Polar metabolite changes in human macrophages 12 hours after Leishmania donovani infection

Human monocyte-derived macrophages were infected with L. donovani promastigotes, and unbound parasites were washed away after 4 hours. Twelve hours later they were compared with uninfected macrophages cultured in parallel. Leishmania lack de novo purine synthesis and rely on salvaging host purines. Parasites also compete with the host cell for amino acids.

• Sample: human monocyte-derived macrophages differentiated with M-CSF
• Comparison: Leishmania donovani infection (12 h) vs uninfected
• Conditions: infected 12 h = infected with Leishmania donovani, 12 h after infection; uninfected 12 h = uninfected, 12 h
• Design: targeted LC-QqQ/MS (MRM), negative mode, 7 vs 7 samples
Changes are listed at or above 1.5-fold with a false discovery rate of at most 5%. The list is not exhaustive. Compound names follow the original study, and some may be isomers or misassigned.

Of 43 compounds tested, 2 were higher and 11 lower in “infected 12 h” than in “uninfected 12 h”.

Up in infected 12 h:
molecule,factor,q
Citrulline,3.8-fold,0.02
Xanthine,1.6-fold,0.04

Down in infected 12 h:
compound,factor,q
Inosine,58-fold,8e-06
Guanosine,19-fold,9e-05
Serine,3.2-fold,0.005
Threonine,3.1-fold,0.005
Histidine,3-fold,0.03
Asparagine,2.5-fold,0.03
Tryptophan,2.5-fold,0.03
Methionine,2.4-fold,0.03
Phenylalanine,2.3-fold,0.05
Proline,2.2-fold,0.03
Leucine,2.1-fold,0.04

Inosine and guanosine show the largest drops, in line with parasite purine salvage. Several essential amino acids, including threonine, histidine, methionine, phenylalanine, tryptophan and leucine, are also lower. Infected extracts contain parasite material as well as host cells.